**8-Hydroxyguanine**

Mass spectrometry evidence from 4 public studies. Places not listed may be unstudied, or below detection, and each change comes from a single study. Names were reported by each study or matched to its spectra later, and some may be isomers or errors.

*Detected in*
• feces (Homo sapiens) | 2 studies
• cecal contents (Mus musculus) | 1 study
• cecal contents (Mus musculus with Clostridioides difficile) | 1 study
• feces (microbial community with Homo sapiens) | 1 study

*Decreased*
• 30 h after C. difficile challenge vs before challenge, in cecal content of cefoperazone-treated adult C57BL/6 mice: 12x (n=7)